## Cer 16:1;O2/16:0

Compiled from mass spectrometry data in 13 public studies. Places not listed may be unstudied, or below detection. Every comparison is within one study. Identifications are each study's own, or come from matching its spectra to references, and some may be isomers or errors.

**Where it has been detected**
blood plasma (Mus musculus) — 2 studies
jejunum lumen (Homo sapiens) — 1 study
bone (Homo sapiens) — 1 study
blood plasma (Homo sapiens) — 1 study
blood (Homo sapiens) — 1 study
HT-1080 cells (Homo sapiens) — 1 study
ear skin (Mus musculus) — 1 study
kidney (Mus musculus) — 1 study
small intestine (Mus musculus) — 1 study
heart (Mus musculus) — 1 study
pancreatic cancer cells (Mus musculus) — 1 study
bone marrow-derived macrophages (Mus musculus) — 1 study
liver (Mus musculus) — 1 study
brain (Mus musculus) — 1 study

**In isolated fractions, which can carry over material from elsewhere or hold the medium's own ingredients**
corpus luteum, lipid droplets (Bos taurus) — 1 study
kidney cortex, mitochondria (Rattus norvegicus) — 1 study

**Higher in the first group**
swim training (4 weeks) vs non-swimming — blood plasma of adult male FVB/N mice — 1.9× (n=6)

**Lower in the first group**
LPS plus IFNγ vs untreated — bone marrow-derived macrophages from mice — 3.2× (n=4)
lipid-depleted vs lipid-replete serum, in TIFM — KrasG12D; Trp53-null mouse pancreatic ductal adenocarcinoma cells (mPDAC1) cultured in TIFM — 1.6× (n=3)
lipid-depleted vs lipid-replete serum, in TIFM + arginine — KrasG12D; Trp53-null mouse pancreatic ductal adenocarcinoma cells (mPDAC1) cultured in TIFM supplemented with 1.149 mM arginine — 1.5× (n=3)